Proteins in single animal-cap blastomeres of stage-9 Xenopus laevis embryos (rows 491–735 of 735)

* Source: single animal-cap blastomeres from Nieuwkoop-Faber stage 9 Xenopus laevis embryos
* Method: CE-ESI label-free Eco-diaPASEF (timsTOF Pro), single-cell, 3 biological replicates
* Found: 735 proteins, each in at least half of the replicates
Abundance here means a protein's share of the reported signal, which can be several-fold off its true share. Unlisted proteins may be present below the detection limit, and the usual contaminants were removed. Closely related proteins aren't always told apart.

Rank,Gene,Description,Abundance (%),Seen in
491,ganab.S,Neutral alpha-glucosidase AB,0.034,3/3
492,ppa1.L,inorganic diphosphatase,0.033,3/3
493,eif3b.S,Eukaryotic translation initiation factor 3 subunit B,0.033,3/3
494,glrx3.L,Glutaredoxin-3,0.033,3/3
495,gnpda1.L,Glucosamine-6-phosphate isomerase,0.033,3/3
496,g3bp1.S,Ras GTPase-activating protein-binding protein 1 isoform X1,0.033,3/3
497,dld.S,Dihydrolipoyl dehydrogenase,0.033,3/3
498,hyou1,Hypoxia up-regulated protein 1,0.033,3/3
499,atp5pb.S,ATP synthase subunit b,0.032,3/3
500,naxe.L,NAD(P)H-hydrate epimerase,0.032,2/3
501,decr2.L,"Peroxisomal 2,4-dienoyl-CoA reductase [(3E)-enoyl-CoA-producing]",0.032,3/3
502,cox6a1.L,Cytochrome c oxidase subunit,0.032,3/3
503,ipo5.L,Importin-5,0.032,3/3
504,oxct1.S,Succinyl-CoA:3-ketoacid-coenzyme A transferase,0.032,3/3
505,sars1.S,"Serine--tRNA ligase, cytoplasmic",0.032,3/3
506,bcap31.L,Endoplasmic reticulum transmembrane protein,0.032,2/3
507,ddost,Dolichyl-diphosphooligosaccharide--protein glycosyltransferase 48 kDa subunit,0.032,3/3
508,psmd14.L,26S proteasome non-ATPase regulatory subunit 14,0.031,3/3
509,mthfd1l.L,"Monofunctional C1-tetrahydrofolate synthase, mitochondrial",0.031,3/3
510,adh5.L,S-(hydroxymethyl)glutathione dehydrogenase,0.031,3/3
511,rrm1.L,Ribonucleoside-diphosphate reductase,0.031,3/3
512,cox6c.S,Cytochrome c oxidase subunit 6C,0.031,3/3
513,mmcm3/zmcm3,Maternal DNA replication licensing factor mcm3,0.031,3/3
514,abcf1.L,ATP-binding cassette sub-family F member 1,0.031,3/3
515,atp6v1a.L,V-type proton ATPase catalytic subunit A,0.031,3/3
516,LOC108704467,Filamin-A isoform X1,0.031,3/3
517,hnrnpab.S,Heterogeneous nuclear ribonucleoprotein A/B,0.03,3/3
518,aldh9a1.S,Aldehyde dehydrogenase 9 family member A1 S homeolog,0.03,3/3
519,tsn.L,Translin,0.03,3/3
520,pebp1.2.L,Phosphatidylethanolamine-binding protein 1,0.03,3/3
521,sod2.S,Superoxide dismutase,0.03,3/3
522,acot13.S,Acyl-coenzyme A thioesterase 13,0.03,3/3
523,dera.S,Deoxyribose-phosphate aldolase,0.03,3/3
524,an3,Putative ATP-dependent RNA helicase an3,0.03,3/3
525,thop1.S,Thimet oligopeptidase,0.03,3/3
526,rpl30.L,Large ribosomal subunit protein eL30,0.029,3/3
527,ndufa2.L,NADH dehydrogenase [ubiquinone] 1 alpha subcomplex subunit 2,0.029,3/3
528,pdha1.L,Pyruvate dehydrogenase E1 component subunit alpha,0.029,3/3
529,dync1h1.L,Cytoplasmic dynein 1 heavy chain 1,0.029,3/3
530,LOC108718674,NADH dehydrogenase [ubiquinone] 1 beta subcomplex subunit 10,0.029,3/3
531,sod1-a,Superoxide dismutase [Cu-Zn] A,0.029,3/3
532,kpnb1,Importin subunit beta,0.029,3/3
533,mpst.L,Thiosulfate sulfurtransferase isoform X1,0.029,3/3
534,mri1,Methylthioribose-1-phosphate isomerase,0.029,3/3
535,arpc4,Actin-related protein 2/3 complex subunit 4,0.029,3/3
536,atp6v0d1.L,V-type proton ATPase subunit,0.029,3/3
537,dtymk.S,Thymidylate kinase,0.029,3/3
538,shmt1.L,Serine hydroxymethyltransferase,0.029,3/3
539,amdhd1,Probable imidazolonepropionase,0.028,3/3
540,ube2n.L,Ubiquitin-conjugating enzyme E2 N,0.028,3/3
541,pon2.S,Paraoxonase,0.028,3/3
542,endou-a,Poly(U)-specific endoribonuclease-A,0.028,2/3
543,c1qbp.S,"Complement component 1 Q subcomponent-binding protein, mitochondrial",0.028,3/3
544,ipo7.S,Importin 7 S homeolog isoform X1,0.028,3/3
545,samm50-b/samm50-a,Sorting and assembly machinery component 50 homolog B,0.028,3/3
546,LOC121397868,NmrA-like family domain-containing protein 1,0.028,3/3
547,ndufa8.L,NADH dehydrogenase [ubiquinone] 1 alpha subcomplex subunit 8,0.027,3/3
548,ctbs.S,Di-N-acetylchitobiase,0.027,3/3
549,aimp1.S,Aminoacyl tRNA synthetase complex-interacting multifunctional protein 1 S homeolog isoform X1,0.027,3/3
550,iars1.S,"Isoleucine--tRNA ligase, cytoplasmic",0.027,3/3
551,bdh2,Dehydrogenase/reductase SDR family member 6,0.027,3/3
552,eif2s1,Eukaryotic translation initiation factor 2 subunit 1,0.027,3/3
553,spr,Sepiapterin reductase,0.027,3/3
554,clic1.S,Chloride intracellular channel protein,0.027,3/3
555,surf1.L,SURF1-like protein,0.026,3/3
556,LOC108705669,LOW QUALITY PROTEIN: uncharacterized protein LOC108705669,0.026,3/3
557,arpc2-a/arpc2-b,Actin-related protein 2/3 complex subunit 2-A,0.026,3/3
558,psmc4.L,26S proteasome regulatory subunit 6B,0.026,3/3
559,naga.L,Alpha-galactosidase,0.026,3/3
560,psmc4.S,26S proteasome regulatory subunit 6B,0.026,3/3
561,ganab.L,Neutral alpha-glucosidase AB,0.026,3/3
562,ruvbl2,RuvB-like 2,0.026,3/3
563,ddx6,ATP-dependent RNA helicase ddx6,0.026,3/3
564,anxa1.L,Annexin,0.025,3/3
565,nsfl1c.L,NSFL1 cofactor p47,0.025,3/3
566,mcm5-a/mcm5-b,DNA replication licensing factor mcm5-A,0.025,3/3
567,gamt-b,Guanidinoacetate N-methyltransferase B,0.025,3/3
568,glo1.L,Lactoylglutathione lyase,0.025,3/3
569,psmd7.S,26S proteasome non-ATPase regulatory subunit 7,0.025,3/3
570,dad1,Dolichyl-diphosphooligosaccharide--protein glycosyltransferase subunit dad1,0.025,3/3
571,jpt1.L,Jupiter microtubule associated homolog 1,0.025,3/3
572,mrpl12.L,Large ribosomal subunit protein bL12m,0.025,3/3
573,tmem14c.L,Transmembrane protein 14C,0.024,3/3
574,ppa1.S,inorganic diphosphatase,0.024,3/3
575,p4hb.S,Protein disulfide-isomerase,0.024,2/3
576,snrpd2.L,Small nuclear ribonucleoprotein Sm D2,0.024,3/3
577,ndufa3.S,NADH dehydrogenase [ubiquinone] 1 alpha subcomplex subunit 3,0.024,3/3
578,agl.L,Glycogen debranching enzyme,0.024,3/3
579,erlin2-a,Erlin-2-A,0.024,3/3
580,pitrm1,"Presequence protease, mitochondrial",0.024,3/3
581,pfkm.S,ATP-dependent 6-phosphofructokinase,0.024,3/3
582,srm.L,Spermidine synthase,0.023,3/3
583,rbp1.L,MGC81232 protein,0.023,3/3
584,usp5.S,Ubiquitin carboxyl-terminal hydrolase,0.023,3/3
585,coro1c.S,Coronin,0.023,3/3
586,aass.L,"Alpha-aminoadipic semialdehyde synthase, mitochondrial",0.023,3/3
587,uba2-a/uba2-b,SUMO-activating enzyme subunit 2-A,0.023,3/3
588,coq9-b,"Ubiquinone biosynthesis protein COQ9-B, mitochondrial",0.023,3/3
589,nipsnap2.L,Protein NipSnap homolog 2,0.022,3/3
590,atp6v1a.S,V-type proton ATPase catalytic subunit A,0.022,3/3
591,psmd6.L,26S proteasome non-ATPase regulatory subunit 6,0.022,3/3
592,actn1.S,Uncharacterized protein LOC431885 isoform X1,0.022,3/3
593,ctsa.L,Carboxypeptidase,0.022,3/3
594,gfus.L,GDP-L-fucose synthase,0.022,3/3
595,mvp,Major vault protein,0.022,3/3
596,txndc5.L,Thioredoxin domain-containing protein 5,0.022,3/3
597,actr1a.S,ARP1 actin related protein 1 homolog A L homeolog,0.022,3/3
598,dld.L,Dihydrolipoyl dehydrogenase,0.022,3/3
599,atp6v1e1.L,"ATPase, H+ transporting, lysosomal 31kDa, V1 subunit E1 L homeolog",0.022,3/3
600,fuca1.S,Alpha-L-fucosidase,0.021,3/3
601,cat.2.L,Catalase,0.021,3/3
602,mccc1.S,"Methylcrotonoyl-CoA carboxylase subunit alpha, mitochondrial",0.021,3/3
603,cnpy2.S,Canopy FGF signaling regulator 2 S homeolog precursor,0.021,3/3
604,mgst3.S,"Glutathione S-transferase 3, mitochondrial",0.021,3/3
605,tagln2.L,Transgelin,0.021,2/3
606,eif1ax.L,Eukaryotic translation initiation factor 4C,0.021,3/3
607,stt3a.L,Dolichyl-diphosphooligosaccharide--protein glycosyltransferase subunit STT3A,0.021,3/3
608,cpt2,"Carnitine O-palmitoyltransferase 2, mitochondrial",0.02,3/3
609,ube2l3.L,E2 ubiquitin-conjugating enzyme,0.02,3/3
610,psmd2.S,26S proteasome non-ATPase regulatory subunit 2,0.02,3/3
611,snrpg.S,Small nuclear ribonucleoprotein G,0.02,3/3
612,hat1.L,Histone acetyltransferase type B catalytic subunit,0.02,3/3
613,acadm.S,"Medium-chain specific acyl-CoA dehydrogenase, mitochondrial",0.02,3/3
614,abce1.L,ATP-binding cassette sub-family E member 1,0.02,2/3
615,plpbp.L,Pyridoxal phosphate homeostasis protein,0.02,3/3
616,LOC108703274,Lysosomal alpha-glucosidase,0.02,2/3
617,pycr3,Pyrroline-5-carboxylate reductase 3,0.02,3/3
618,cars1,"Cysteine--tRNA ligase, cytoplasmic",0.02,3/3
619,ldha.S,L-lactate dehydrogenase,0.02,3/3
620,mapre1.S,Microtubule-associated protein RP/EB family member 1,0.02,3/3
621,l2hgdh.L,"L-2-hydroxyglutarate dehydrogenase, mitochondrial",0.02,3/3
622,eif3k,Eukaryotic translation initiation factor 3 subunit K,0.019,3/3
623,LOC108707038,Epimerase family protein SDR39U1 isoform X1,0.019,3/3
624,pdia5.S,Protein disulfide-isomerase A5,0.019,3/3
625,pdcd5.L,Programmed cell death protein 5,0.019,3/3
626,fscn1.S,Fascin,0.019,3/3
627,cyct,"Cytochrome c, testis-specific",0.019,3/3
628,pgm3.L,Phosphoacetylglucosamine mutase,0.019,2/3
629,poglut3.L,LOC443629 protein,0.019,3/3
630,acly.L,ATP-citrate synthase,0.019,3/3
631,shmt2.S,Serine hydroxymethyltransferase,0.018,2/3
632,psma2,Proteasome subunit alpha type-2,0.018,3/3
633,vapb.S,LOC495400 protein,0.018,3/3
634,ipo9.S,Importin-9,0.018,3/3
635,eprs1.L,Bifunctional glutamate/proline--tRNA ligase,0.018,3/3
636,LOC398563,LOC398563 protein,0.018,3/3
637,tars1.L,threonine--tRNA ligase,0.017,2/3
638,eif4g1.L,Eukaryotic Translation initiation factor 4 gamma 1 isoform X1,0.017,2/3
639,ndufb9.L,NADH dehydrogenase [ubiquinone] 1 beta subcomplex subunit 9,0.017,3/3
640,eif3f.S,Eukaryotic translation initiation factor 3 subunit F,0.017,2/3
641,atp6v1d.L,V-type proton ATPase subunit D,0.017,2/3
642,ptgr2.S,Prostaglandin reductase 2,0.017,3/3
643,ndufa6.S,NADH dehydrogenase [ubiquinone] 1 alpha subcomplex subunit 6,0.017,2/3
644,mrrf.L,"Ribosome-recycling factor, mitochondrial",0.017,3/3
645,prep.S,Prolyl endopeptidase,0.016,3/3
646,mt-nd4,NADH-ubiquinone oxidoreductase chain 4,0.016,3/3
647,calr.S,Calreticulin,0.016,3/3
648,idh3g.S,"Isocitrate dehydrogenase [NAD] subunit, mitochondrial",0.016,3/3
649,prkcsh.S,Glucosidase 2 subunit beta,0.016,3/3
650,copb2.L,Coatomer subunit beta',0.016,3/3
651,ruvbl1,RuvB-like 1,0.016,3/3
652,cpox.L,"Oxygen-dependent coproporphyrinogen-III oxidase, mitochondrial",0.016,2/3
653,mtap.L,S-methyl-5'-thioadenosine phosphorylase,0.015,2/3
654,ppp2cal.S,Serine/threonine-protein phosphatase,0.015,3/3
655,rpe.S,Ribulose-phosphate 3-epimerase,0.015,3/3
656,rab2a.S,Ras-related protein Rab-2A,0.015,2/3
657,lrrc40,Leucine-rich repeat-containing protein 40,0.015,2/3
658,LOC108698575,Valine--tRNA ligase,0.015,3/3
659,b4,Protein B4,0.015,2/3
660,pgm1.S,Phosphoglucomutase-1 isoform X1,0.015,2/3
661,hnrnpk.S,Heterogeneous nuclear ribonucleoprotein K,0.015,3/3
662,ndufb4.S,NADH dehydrogenase [ubiquinone] 1 beta subcomplex subunit 4,0.014,2/3
663,eif3i,Eukaryotic translation initiation factor 3 subunit I,0.014,3/3
664,fscn,Fascin,0.014,3/3
665,eif3c,Eukaryotic translation initiation factor 3 subunit C,0.014,2/3
666,psmd12.S,26S proteasome non-ATPase regulatory subunit 12,0.014,3/3
667,pfas.S,Phosphoribosylformylglycinamidine synthase,0.014,2/3
668,cad.L,Multifunctional protein CAD,0.014,3/3
669,pdcd6ip,Programmed cell death 6-interacting protein,0.014,3/3
670,eif3h.L,Eukaryotic translation initiation factor 3 subunit H,0.014,3/3
671,tkt.L,Transketolase,0.014,3/3
672,idh3b.S,"Isocitrate dehydrogenase [NAD] subunit, mitochondrial",0.014,3/3
673,eml4,Echinoderm microtubule-associated protein-like 4,0.014,3/3
674,rpa2-a,Replication protein A 32 kDa subunit-A,0.013,3/3
675,npepl1.S,Aminopeptidase like 1 S homeolog,0.013,3/3
676,rab11b.2.S,small monomeric GTPase,0.013,2/3
677,pc.L,Pyruvate carboxylase,0.013,2/3
678,ssbp1-a,"Single-stranded DNA-binding protein 1-A, mitochondrial",0.013,3/3
679,arl3,ADP-ribosylation factor-like protein 3,0.013,3/3
680,eif4b.L,Eukaryotic translation initiation factor 4B,0.013,2/3
681,myl12b.S,"Myosin regulatory light chain 2, smooth muscle Minor isoform",0.013,3/3
682,prkaca.S,cAMP-dependent protein kinase catalytic subunit alpha,0.013,3/3
683,ssbp1-b,"Single-stranded DNA-binding protein 1-B, mitochondrial",0.013,3/3
684,dbnl-b,Drebrin-like protein B,0.012,3/3
685,LOC121399396,Acidic leucine-rich nuclear phosphoprotein 32 family member,0.012,2/3
686,capzb.L,F-actin-capping protein subunit beta,0.012,3/3
687,pold1.L,DNA polymerase,0.012,3/3
688,acadvl.L,"Very long-chain specific acyl-CoA dehydrogenase, mitochondrial",0.012,3/3
689,gpx4.L,Glutathione peroxidase,0.012,3/3
690,eif2s3.L,protein-synthesizing GTPase,0.012,3/3
691,snrpd1.S,Small nuclear ribonucleoprotein Sm D1,0.012,2/3
692,sirt5-b,"NAD-dependent protein deacylase sirtuin-5B, mitochondrial",0.012,3/3
693,eif3d,Eukaryotic translation initiation factor 3 subunit D,0.012,2/3
694,vdac1.L,Non-selective voltage-gated ion channel VDAC1,0.012,2/3
695,ddx39a.S,RNA helicase,0.012,3/3
696,ndufs4.L,"NADH dehydrogenase [ubiquinone] iron-sulfur protein 4, mitochondrial",0.011,2/3
697,park7.S,protein deglycase,0.011,2/3
698,fen1-a,Flap endonuclease 1-A,0.011,2/3
699,capn11.L,Calpain-1 catalytic subunit,0.011,2/3
700,cat.2.S,Catalase,0.011,2/3
701,hsd17b8.S,(3R)-3-hydroxyacyl-CoA dehydrogenase,0.011,3/3
702,lars1.L,"Leucine--tRNA ligase, cytoplasmic",0.011,2/3
703,hibadh.S,3-hydroxyisobutyrate dehydrogenase,0.01,3/3
704,pklr.L,Pyruvate kinase,0.01,2/3
705,arhgdig.L,Rho GDP dissociation inhibitor (GDI) gamma L homeolog isoform X1,0.0099,3/3
706,aldh3a2.S,Aldehyde dehydrogenase,0.0099,3/3
707,mcm4-b/mcm4-a,DNA replication licensing factor mcm4-B,0.0097,3/3
708,dhodh.L,"Dihydroorotate dehydrogenase (quinone), mitochondrial",0.0093,2/3
709,apool.L,MICOS complex subunit,0.0091,3/3
710,pfkm.L,ATP-dependent 6-phosphofructokinase,0.0091,2/3
711,acaa1.L,"3-ketoacyl-CoA thiolase, peroxisomal",0.009,3/3
712,cyc1.S,"Cytochrome c1, heme protein, mitochondrial",0.009,2/3
713,uqcrc2.S,"Cytochrome b-c1 complex subunit 2, mitochondrial",0.0089,3/3
714,actn4.L,Uncharacterized protein LOC734930 isoform X1,0.0088,2/3
715,wdr1-b,WD repeat-containing protein 1-B,0.0087,2/3
716,MGC68606,Ferritin,0.0085,2/3
717,capza1.L,F-actin-capping protein subunit alpha,0.0084,3/3
718,umps.L,Uridine 5'-monophosphate synthase,0.0083,3/3
719,crat.L,Carnitine O-acetyltransferase,0.0082,2/3
720,pklr.S,Pyruvate kinase,0.008,3/3
721,LOC108713093,ADP-ribosylation factor-like protein 8B-A,0.0078,3/3
722,atp6v1h.L,V-type proton ATPase subunit H,0.0078,2/3
723,dlst.S,"Dihydrolipoyllysine-residue succinyltransferase component of 2-oxoglutarate dehydrogenase complex, mitochondrial",0.0077,2/3
724,pls3.S,Plastin-3,0.0077,2/3
725,crat.S,Carnitine O-acetyltransferase b L homeolog,0.0074,3/3
726,cox15.S,Cytochrome c oxidase assembly protein COX15 homolog,0.0074,2/3
727,copa.L,Coatomer subunit alpha,0.0074,2/3
728,LOC108713159,Cullin-associated NEDD8-dissociated protein 1,0.0067,2/3
729,ppp1cc-a/ppp1cb/ppp1cc-b,Serine/threonine-protein phosphatase PP1-gamma catalytic subunit A,0.0062,2/3
730,sae1,SUMO-activating enzyme subunit 1,0.0059,2/3
731,rpa3.L,LOC495401 protein,0.0055,2/3
732,rbbp7,Histone-binding protein RBBP7,0.0052,2/3
733,msn.S,Moesin isoform X1,0.005,2/3
734,gtpbp6,Putative GTP-binding protein 6,0.004,3/3
735,sucla2.S,"Succinate--CoA ligase [ADP-forming] subunit beta, mitochondrial",0.0037,2/3